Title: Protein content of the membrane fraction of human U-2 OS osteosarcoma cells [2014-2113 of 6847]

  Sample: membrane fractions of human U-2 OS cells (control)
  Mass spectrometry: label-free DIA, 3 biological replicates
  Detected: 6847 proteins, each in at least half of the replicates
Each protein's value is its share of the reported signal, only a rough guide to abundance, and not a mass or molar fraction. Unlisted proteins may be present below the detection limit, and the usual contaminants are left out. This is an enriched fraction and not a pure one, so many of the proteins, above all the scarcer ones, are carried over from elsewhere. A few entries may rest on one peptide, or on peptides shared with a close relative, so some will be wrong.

{"Gene": "MBOAT2", "Protein name": "Membrane-bound glycerophospholipid O-acyltransferase 2", "Amount (ppm)": 65, "Seen in": "3/3", "Known location": "endoplasmic reticulum"}
{"Gene": "ABHD12", "Protein name": "Lysophosphatidylserine lipase ABHD12", "Amount (ppm)": 65, "Seen in": "3/3", "Known location": "endoplasmic reticulum"}
{"Gene": "IST1", "Protein name": "IST1 homolog", "Amount (ppm)": 65, "Seen in": "3/3", "Known location": "cytoplasmic vesicle and cytoplasm"}
{"Gene": "RNF40", "Protein name": "E3 ubiquitin-protein ligase BRE1B", "Amount (ppm)": 64, "Seen in": "3/3", "Known location": "nucleus"}
{"Gene": "PPIE", "Protein name": "Peptidyl-prolyl cis-trans isomerase E", "Amount (ppm)": 64, "Seen in": "3/3", "Known location": "nucleus"}
{"Gene": "COL12A1", "Protein name": "Collagen alpha-1(XII) chain", "Amount (ppm)": 64, "Seen in": "3/3", "Known location": "secreted and extracellular space"}
{"Gene": "IMP4", "Protein name": "U3 small nucleolar ribonucleoprotein protein IMP4", "Amount (ppm)": 64, "Seen in": "3/3", "Known location": "nucleus and nucleolus"}
{"Gene": "OSTF1", "Protein name": "Osteoclast-stimulating factor 1", "Amount (ppm)": 64, "Seen in": "3/3", "Known location": "cytoplasm"}
{"Gene": "HDAC1", "Protein name": "Histone deacetylase 1", "Amount (ppm)": 64, "Seen in": "3/3", "Known location": "nucleus"}
{"Gene": "KIN", "Protein name": "DNA/RNA-binding protein KIN17", "Amount (ppm)": 64, "Seen in": "3/3", "Known location": "nucleus and cytoplasm"}
{"Gene": "LSM3", "Protein name": "U6 snRNA-associated Sm-like protein LSm3", "Amount (ppm)": 64, "Seen in": "3/3", "Known location": "nucleus"}
{"Gene": "ZBTB43", "Protein name": "Zinc finger and BTB domain-containing protein 43", "Amount (ppm)": 64, "Seen in": "2/3", "Known location": "nucleus"}
{"Gene": "RARS2", "Protein name": "Probable arginine--tRNA ligase, mitochondrial", "Amount (ppm)": 64, "Seen in": "3/3", "Known location": "mitochondrion"}
{"Gene": "MARCKSL1", "Protein name": "MARCKS-related protein", "Amount (ppm)": 64, "Seen in": "3/3", "Known location": "cytoplasm and cytoskeleton"}
{"Gene": "NQO1", "Protein name": "NAD(P)H dehydrogenase [quinone] 1", "Amount (ppm)": 64, "Seen in": "3/3", "Known location": "cytoplasm and cytosol"}
{"Gene": "PHF5A", "Protein name": "PHD finger-like domain-containing protein 5A", "Amount (ppm)": 64, "Seen in": "3/3", "Known location": "nucleus"}
{"Gene": "ZW10", "Protein name": "Centromere/kinetochore protein zw10 homolog", "Amount (ppm)": 64, "Seen in": "3/3", "Known location": "cytoplasm and endoplasmic reticulum"}
{"Gene": "VARS2", "Protein name": "Valine--tRNA ligase, mitochondrial", "Amount (ppm)": 64, "Seen in": "3/3", "Known location": "mitochondrion"}
{"Gene": "PPA1", "Protein name": "Inorganic pyrophosphatase", "Amount (ppm)": 64, "Seen in": "3/3", "Known location": "cytoplasm"}
{"Gene": "DPY19L1", "Protein name": "Protein C-mannosyl-transferase DPY19L1", "Amount (ppm)": 64, "Seen in": "3/3", "Known location": "endoplasmic reticulum"}
{"Gene": "DDX20", "Protein name": "Probable ATP-dependent RNA helicase DDX20", "Amount (ppm)": 64, "Seen in": "3/3", "Known location": "cytoplasm and nucleus"}
{"Gene": "MYO6", "Protein name": "Unconventional myosin-VI", "Amount (ppm)": 64, "Seen in": "3/3", "Known location": "Golgi and nucleus"}
{"Gene": "GAR1", "Protein name": "H/ACA ribonucleoprotein complex subunit 1", "Amount (ppm)": 64, "Seen in": "3/3", "Known location": "nucleus and nucleolus"}
{"Gene": "GALC", "Protein name": "Galactocerebrosidase", "Amount (ppm)": 64, "Seen in": "3/3", "Known location": "lysosome"}
{"Gene": "SRPK1", "Protein name": "SRSF protein kinase 1", "Amount (ppm)": 64, "Seen in": "3/3", "Known location": "cytoplasm and nucleus"}
{"Gene": "PRKAR2A", "Protein name": "cAMP-dependent protein kinase type II-alpha regulatory subunit", "Amount (ppm)": 64, "Seen in": "3/3", "Known location": "cytoplasm and cell membrane"}
{"Gene": "TRMT6", "Protein name": "tRNA (adenine(58)-N(1))-methyltransferase non-catalytic subunit TRM6", "Amount (ppm)": 64, "Seen in": "3/3", "Known location": "nucleus"}
{"Gene": "NELFCD", "Protein name": "Negative elongation factor C/D", "Amount (ppm)": 64, "Seen in": "3/3", "Known location": "nucleus"}
{"Gene": "SLC12A9", "Protein name": "Solute carrier family 12 member 9", "Amount (ppm)": 64, "Seen in": "3/3", "Known location": "cell membrane and lysosome"}
{"Gene": "CYFIP1", "Protein name": "Cytoplasmic FMR1-interacting protein 1", "Amount (ppm)": 63, "Seen in": "3/3", "Known location": "cytoplasm and perinuclear region"}
{"Gene": "GPAA1", "Protein name": "GPI-anchor transamidase component GPAA1", "Amount (ppm)": 63, "Seen in": "3/3", "Known location": "endoplasmic reticulum"}
{"Gene": "RNPS1", "Protein name": "RNA-binding protein with serine-rich domain 1", "Amount (ppm)": 63, "Seen in": "3/3", "Known location": "nucleus and cytoplasm"}
{"Gene": "SEL1L", "Protein name": "Protein sel-1 homolog 1", "Amount (ppm)": 63, "Seen in": "3/3", "Known location": "endoplasmic reticulum"}
{"Gene": "MRPL40", "Protein name": "Large ribosomal subunit protein mL40", "Amount (ppm)": 63, "Seen in": "3/3", "Known location": "mitochondrion"}
{"Gene": "PIP4P1", "Protein name": "Type 1 phosphatidylinositol 4,5-bisphosphate 4-phosphatase", "Amount (ppm)": 63, "Seen in": "3/3", "Known location": "late endosome membrane and lysosome"}
{"Gene": "STK4", "Protein name": "Serine/threonine-protein kinase 4", "Amount (ppm)": 63, "Seen in": "3/3", "Known location": "cytoplasm and nucleus"}
{"Gene": "SPCS1", "Protein name": "Signal peptidase complex subunit 1", "Amount (ppm)": 63, "Seen in": "3/3", "Known location": "endoplasmic reticulum"}
{"Gene": "CNDP2", "Protein name": "Cytosolic non-specific dipeptidase", "Amount (ppm)": 63, "Seen in": "3/3", "Known location": "cytoplasm"}
{"Gene": "HOOK3", "Protein name": "Protein Hook homolog 3", "Amount (ppm)": 63, "Seen in": "3/3", "Known location": "cytoplasm and cytoskeleton"}
{"Gene": "PSMB3", "Protein name": "Proteasome subunit beta type-3", "Amount (ppm)": 63, "Seen in": "3/3", "Known location": "cytoplasm and nucleus"}
{"Gene": "UBXN4", "Protein name": "UBX domain-containing protein 4", "Amount (ppm)": 63, "Seen in": "3/3", "Known location": "endoplasmic reticulum and nucleus"}
{"Gene": "PDCD5", "Protein name": "Programmed cell death protein 5", "Amount (ppm)": 63, "Seen in": "3/3", "Known location": ""}
{"Gene": "USP36", "Protein name": "Ubiquitin carboxyl-terminal hydrolase 36", "Amount (ppm)": 63, "Seen in": "3/3", "Known location": "nucleus and nucleolus"}
{"Gene": "ATOX1", "Protein name": "Copper transport protein ATOX1", "Amount (ppm)": 63, "Seen in": "3/3", "Known location": ""}
{"Gene": "MAOA", "Protein name": "Amine oxidase [flavin-containing] A", "Amount (ppm)": 63, "Seen in": "3/3", "Known location": "mitochondrion"}
{"Gene": "CAST", "Protein name": "Calpastatin", "Amount (ppm)": 62, "Seen in": "3/3", "Known location": ""}
{"Gene": "AARS1", "Protein name": "Alanine--tRNA ligase, cytoplasmic", "Amount (ppm)": 62, "Seen in": "3/3", "Known location": "cytoplasm and nucleus"}
{"Gene": "NUDT9", "Protein name": "ADP-ribose pyrophosphatase, mitochondrial", "Amount (ppm)": 62, "Seen in": "3/3", "Known location": "mitochondrion"}
{"Gene": "TLCD1", "Protein name": "TLC domain-containing protein 1", "Amount (ppm)": 62, "Seen in": "3/3", "Known location": "cell membrane"}
{"Gene": "PEX3", "Protein name": "Peroxisomal biogenesis factor 3", "Amount (ppm)": 62, "Seen in": "3/3", "Known location": "peroxisome"}
{"Gene": "SDAD1", "Protein name": "Protein SDA1 homolog", "Amount (ppm)": 62, "Seen in": "3/3", "Known location": "nucleus and nucleolus"}
{"Gene": "MRPL27", "Protein name": "Large ribosomal subunit protein bL27m", "Amount (ppm)": 62, "Seen in": "3/3", "Known location": "mitochondrion"}
{"Gene": "PAK1IP1", "Protein name": "p21-activated protein kinase-interacting protein 1", "Amount (ppm)": 62, "Seen in": "3/3", "Known location": "nucleus and nucleolus"}
{"Gene": "BET1L", "Protein name": "BET1-like protein", "Amount (ppm)": 62, "Seen in": "3/3", "Known location": "Golgi"}
{"Gene": "SERPINE1", "Protein name": "Plasminogen activator inhibitor 1", "Amount (ppm)": 62, "Seen in": "3/3", "Known location": "secreted"}
{"Gene": "PLS3", "Protein name": "Plastin-3", "Amount (ppm)": 62, "Seen in": "3/3", "Known location": "cytoplasm"}
{"Gene": "SCAP", "Protein name": "Sterol regulatory element-binding protein cleavage-activating protein", "Amount (ppm)": 62, "Seen in": "3/3", "Known location": "endoplasmic reticulum and Golgi"}
{"Gene": "PSMB7", "Protein name": "Proteasome subunit beta type-7", "Amount (ppm)": 62, "Seen in": "3/3", "Known location": "cytoplasm and nucleus"}
{"Gene": "ALDH1L2", "Protein name": "Mitochondrial 10-formyltetrahydrofolate dehydrogenase", "Amount (ppm)": 62, "Seen in": "3/3", "Known location": "mitochondrion"}
{"Gene": "CD82", "Protein name": "CD82 antigen", "Amount (ppm)": 62, "Seen in": "3/3", "Known location": "cell membrane and cytoplasmic vesicle"}
{"Gene": "ENPP4", "Protein name": "Bis(5'-adenosyl)-triphosphatase ENPP4", "Amount (ppm)": 62, "Seen in": "3/3", "Known location": "cell membrane"}
{"Gene": "YARS1", "Protein name": "Tyrosine--tRNA ligase, cytoplasmic", "Amount (ppm)": 62, "Seen in": "3/3", "Known location": "cytoplasm and nucleus"}
{"Gene": "FOXRED1", "Protein name": "FAD-dependent oxidoreductase domain-containing protein 1", "Amount (ppm)": 61, "Seen in": "3/3", "Known location": "mitochondrion"}
{"Gene": "SMARCE1", "Protein name": "SWI/SNF-related matrix-associated actin-dependent regulator of chromatin subfamily E member 1", "Amount (ppm)": 61, "Seen in": "3/3", "Known location": "nucleus"}
{"Gene": "NELFB", "Protein name": "Negative elongation factor B", "Amount (ppm)": 61, "Seen in": "3/3", "Known location": "nucleus"}
{"Gene": "TIAM2", "Protein name": "Rho guanine nucleotide exchange factor TIAM2", "Amount (ppm)": 61, "Seen in": "3/3", "Known location": "cytoplasm and cell projection"}
{"Gene": "ATAD2", "Protein name": "ATPase family AAA domain-containing protein 2", "Amount (ppm)": 61, "Seen in": "3/3", "Known location": "nucleus"}
{"Gene": "APOL2", "Protein name": "Apolipoprotein L2", "Amount (ppm)": 61, "Seen in": "3/3", "Known location": "cytoplasm"}
{"Gene": "FNBP4", "Protein name": "Formin-binding protein 4", "Amount (ppm)": 61, "Seen in": "3/3", "Known location": ""}
{"Gene": "SRPRA", "Protein name": "Signal recognition particle receptor subunit alpha", "Amount (ppm)": 61, "Seen in": "3/3", "Known location": "endoplasmic reticulum"}
{"Gene": "HLF", "Protein name": "Hepatic leukemia factor", "Amount (ppm)": 61, "Seen in": "2/3", "Known location": "nucleus"}
{"Gene": "KDELR3", "Protein name": "ER lumen protein-retaining receptor 3", "Amount (ppm)": 61, "Seen in": "3/3", "Known location": "endoplasmic reticulum and Golgi"}
{"Gene": "PDCD6IP", "Protein name": "Programmed cell death 6-interacting protein", "Amount (ppm)": 61, "Seen in": "3/3", "Known location": "cytoplasm and cytosol"}
{"Gene": "EIF3D", "Protein name": "Eukaryotic translation initiation factor 3 subunit D", "Amount (ppm)": 61, "Seen in": "3/3", "Known location": "cytoplasm"}
{"Gene": "LEMD3", "Protein name": "Inner nuclear membrane protein Man1", "Amount (ppm)": 61, "Seen in": "3/3", "Known location": "nucleus"}
{"Gene": "QRSL1", "Protein name": "Glutamyl-tRNA(Gln) amidotransferase subunit A, mitochondrial", "Amount (ppm)": 61, "Seen in": "3/3", "Known location": "mitochondrion"}
{"Gene": "EDIL3", "Protein name": "EGF-like repeat and discoidin I-like domain-containing protein 3", "Amount (ppm)": 61, "Seen in": "3/3", "Known location": "secreted"}
{"Gene": "MTPAP", "Protein name": "Poly(A) RNA polymerase, mitochondrial", "Amount (ppm)": 61, "Seen in": "3/3", "Known location": "cytoplasm and mitochondrion"}
{"Gene": "CYP20A1", "Protein name": "Cytochrome P450 20A1", "Amount (ppm)": 61, "Seen in": "3/3", "Known location": "membrane"}
{"Gene": "ALG12", "Protein name": "Dol-P-Man:Man(7)GlcNAc(2)-PP-Dol alpha-1,6-mannosyltransferase", "Amount (ppm)": 61, "Seen in": "3/3", "Known location": "endoplasmic reticulum"}
{"Gene": "RRM2B", "Protein name": "Ribonucleoside-diphosphate reductase subunit M2 B", "Amount (ppm)": 60, "Seen in": "3/3", "Known location": "cytoplasm and nucleus"}
{"Gene": "BIN1", "Protein name": "Myc box-dependent-interacting protein 1", "Amount (ppm)": 60, "Seen in": "3/3", "Known location": "nucleus and cytoplasm"}
{"Gene": "EIF3M", "Protein name": "Eukaryotic translation initiation factor 3 subunit M", "Amount (ppm)": 60, "Seen in": "3/3", "Known location": "cytoplasm"}
{"Gene": "SLC12A2", "Protein name": "Solute carrier family 12 member 2", "Amount (ppm)": 60, "Seen in": "3/3", "Known location": "basolateral cell membrane"}
{"Gene": "PRPF6", "Protein name": "Pre-mRNA-processing factor 6", "Amount (ppm)": 60, "Seen in": "3/3", "Known location": "nucleus and nucleoplasm"}
{"Gene": "FOXRED2", "Protein name": "FAD-dependent oxidoreductase domain-containing protein 2", "Amount (ppm)": 60, "Seen in": "3/3", "Known location": "endoplasmic reticulum"}
{"Gene": "CTPS1", "Protein name": "CTP synthase 1", "Amount (ppm)": 60, "Seen in": "3/3", "Known location": "cytoplasm and cytosol"}
{"Gene": "CMC2", "Protein name": "COX assembly mitochondrial protein 2 homolog", "Amount (ppm)": 60, "Seen in": "3/3", "Known location": "mitochondrion"}
{"Gene": "LOC128706665", "Protein name": "Alternative protein MKKS", "Amount (ppm)": 60, "Seen in": "3/3", "Known location": ""}
{"Gene": "EVA1A", "Protein name": "Protein eva-1 homolog A", "Amount (ppm)": 60, "Seen in": "3/3", "Known location": "endoplasmic reticulum and lysosome"}
{"Gene": "SRP19", "Protein name": "Signal recognition particle 19 kDa protein", "Amount (ppm)": 60, "Seen in": "3/3", "Known location": "cytoplasm and nucleus"}
{"Gene": "TRMT1", "Protein name": "tRNA (guanine(26)-N(2))-dimethyltransferase", "Amount (ppm)": 60, "Seen in": "3/3", "Known location": "mitochondrion and nucleus"}
{"Gene": "LYSMD3", "Protein name": "LysM and putative peptidoglycan-binding domain-containing protein 3", "Amount (ppm)": 60, "Seen in": "3/3", "Known location": "cell membrane and Golgi"}
{"Gene": "MIA3", "Protein name": "Transport and Golgi organization protein 1 homolog", "Amount (ppm)": 60, "Seen in": "3/3", "Known location": "endoplasmic reticulum"}
{"Gene": "MRPS26", "Protein name": "Small ribosomal subunit protein mS26", "Amount (ppm)": 60, "Seen in": "3/3", "Known location": "mitochondrion"}
{"Gene": "COQ3", "Protein name": "Ubiquinone biosynthesis O-methyltransferase, mitochondrial", "Amount (ppm)": 60, "Seen in": "3/3", "Known location": "mitochondrion"}
{"Gene": "PSMD6", "Protein name": "26S proteasome non-ATPase regulatory subunit 6", "Amount (ppm)": 60, "Seen in": "3/3", "Known location": ""}
{"Gene": "TIGAR", "Protein name": "Fructose-2,6-bisphosphatase TIGAR", "Amount (ppm)": 60, "Seen in": "3/3", "Known location": "cytoplasm and nucleus"}
{"Gene": "QSER1", "Protein name": "Glutamine and serine-rich protein 1", "Amount (ppm)": 60, "Seen in": "3/3", "Known location": "chromosome"}
{"Gene": "PDCD10", "Protein name": "Programmed cell death protein 10", "Amount (ppm)": 60, "Seen in": "3/3", "Known location": "cytoplasm and Golgi"}